## roh (Reduction of Rh1, isoform A), Drosophila melanogaster [Q0E8X7]

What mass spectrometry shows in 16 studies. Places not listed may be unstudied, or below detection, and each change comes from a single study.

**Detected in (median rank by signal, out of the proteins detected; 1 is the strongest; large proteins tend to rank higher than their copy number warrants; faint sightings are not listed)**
whole body [rank 66 of 4300 (2 studies, 45 to 88)]
flight muscle [rank 100 of 2200 (1 study)]
prepupa [rank 270 of 6900 (1 study)]
head [rank 260 of 5300 (3 studies, 130 to 480)]
larva [rank 310 of 5100 (2 studies, 240 to 370)]
testis [rank 1100 of 5700 (1 study)]
midgut [rank 810 of 1900 (2 studies, 650 to 980)]

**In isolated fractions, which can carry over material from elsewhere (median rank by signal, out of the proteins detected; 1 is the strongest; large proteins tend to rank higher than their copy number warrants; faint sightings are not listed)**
Kc167 cells, nucleus [rank 260 of 3600 (1 study)]
L2-4 cells, membranes [rank 480 of 3900 (1 study)]
brain, mitochondria [rank 560 of 2000 (1 study)]
L2-4 cells, final pellet [rank 870 of 3300 (1 study)]

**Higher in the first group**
Drosophila S2R+ cells | Fl(2)d knockdown vs lacZ control knockdown | 1.6x (n=4)
Drosophila S2R+ cells | Virilizer knockdown vs lacZ control knockdown | 1.7x (n=4)

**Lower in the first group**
dissected guts of adult female Drosophila melanogaster | P. entomophila infection (16 h) vs uninfected | 1.8x (n=5)
indirect flight muscles of adult Drosophila melanogaster | salm knockdown vs wild type | 4.1x (n=2)
midguts of w1118 Drosophila melanogaster animals | 0 h RPF vs -4 h RPF | 1.6x (n=4)
whole Drosophila melanogaster flies | germ-free vs conventionally reared | 1.7x (n=3)

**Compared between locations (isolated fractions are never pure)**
Drosophila melanogaster | jump muscle vs flight muscle | 19x lower (n=2)